**Macaca fascicularis WNK1, non-specific serine/threonine protein kinase [A0A2K5WRV3]**

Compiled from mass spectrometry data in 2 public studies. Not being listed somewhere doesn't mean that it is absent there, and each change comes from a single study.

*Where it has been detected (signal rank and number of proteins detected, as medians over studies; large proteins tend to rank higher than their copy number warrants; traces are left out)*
- spinal cord | rank 1100 of 5200 (1 study)
- cerebral cortex | rank 1600 of 5300 (1 study)

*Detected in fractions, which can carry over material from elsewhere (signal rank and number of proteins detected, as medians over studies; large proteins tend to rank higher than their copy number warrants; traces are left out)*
- cerebral cortex, synaptosomes | rank 2100 of 7900 (1 study)